At4g27740 – Protein yippee-like At4g27740, Arabidopsis thaliana [Q2V3E2]

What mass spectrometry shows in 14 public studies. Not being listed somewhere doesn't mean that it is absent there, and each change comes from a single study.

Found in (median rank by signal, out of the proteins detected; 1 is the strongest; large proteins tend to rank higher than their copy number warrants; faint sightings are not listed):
- root  #2200 of 7600 (3 studies, 1900 to 2800)
- leaf  #2000 of 3700 (3 studies, 1500 to 2800)
- whole plant  #4600 of 8300 (2 studies, 4300 to 4900)

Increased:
- pNHP1 line vs wild type [leaves of 28-day-old Arabidopsis thaliana plants]: 4-fold (n=3)
- pNHP2 line vs wild type [leaves of 28-day-old Arabidopsis thaliana plants]: 4.5-fold (n=3)
- snap33-1 mutant vs wild type [12-day-old Arabidopsis thaliana seedlings]: 3.4-fold (n=3)
- nitrogen starvation vs control with nitrogen [Arabidopsis thaliana Col-0 plants]: 1.7-fold (n=4)

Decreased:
- 10 mM KNO3 vs 1 mM KNO3, in anac mutant [roots of 11-day-old Arabidopsis thaliana seedlings]: 1.8-fold (n=3)

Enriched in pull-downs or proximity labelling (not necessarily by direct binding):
- SPL-GFP anti-GFP pull-down vs input [anti-GFP pull-downs from nuclear extracts of induced inflorescences of Arabidopsis thaliana pSPL:SPL-GFP pAP1:AP1-GR ap1 cal plants at 9 days after induction vs nuclear extracts of induced inflorescences of Arabidopsis thaliana pSPL:SPL-GFP pAP1:AP1-GR ap1 cal plants at 9 days after induction]: 18-fold (n=4)
- MTF BirA mitochondrial pull-down vs wild-type control pull-down [streptavidin pull-downs of mitochondria from Arabidopsis thaliana root cell cultures]: 2.5-fold (n=3)
- mRACE pull-down of MTF-labelled mitochondria vs wild-type negative control, root cultures [mRACE affinity purifications from Arabidopsis thaliana root cultures]: 3-fold (n=3)
- 5PCP-InsP5 bead pull-down vs control beads [shoots of 3-week-old Arabidopsis thaliana seedlings]: quantified only in InsP7 analog beads (n=2)
- m7GTP cap pull-down vs blank agarose bead control, TuMV-infected [m7GTP cap pull-downs from whole wild-type Col-0 Arabidopsis thaliana plants vs blank agarose bead pull-downs from whole wild-type Col-0 Arabidopsis thaliana plants]: quantified only in WT TuMV cap (n=2)